**MAPT (Microtubule-associated protein), Macaca fascicularis [A0A2K5WBE1]**

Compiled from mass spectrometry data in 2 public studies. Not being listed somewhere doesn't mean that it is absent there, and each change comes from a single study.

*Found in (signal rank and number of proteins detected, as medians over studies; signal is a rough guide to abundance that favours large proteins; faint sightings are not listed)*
- cerebral cortex: rank 67 of 5300 (1 study)
- spinal cord: rank 190 of 5200 (1 study)

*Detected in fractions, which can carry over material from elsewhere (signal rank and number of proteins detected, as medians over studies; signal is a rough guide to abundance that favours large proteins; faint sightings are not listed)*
- cerebral cortex, synaptosomes: rank 20 of 7900 (1 study)